# LD08826p (Dmel\CG12935), Drosophila melanogaster [Q7JW07]

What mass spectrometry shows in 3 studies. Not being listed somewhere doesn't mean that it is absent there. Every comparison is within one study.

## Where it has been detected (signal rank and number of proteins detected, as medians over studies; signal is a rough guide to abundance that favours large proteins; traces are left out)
* flight muscle — rank 1300 of 2200 (1 study)
* larva — rank 2200 of 5000 (1 study)
* prepupa — rank 3900 of 6900 (1 study)

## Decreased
* salm knockdown vs wild type, in indirect flight muscles of adult Drosophila melanogaster: 4.1x (n=2)

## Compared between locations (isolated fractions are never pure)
* jump muscle vs flight muscle, in Drosophila melanogaster: 9.4x lower (n=2)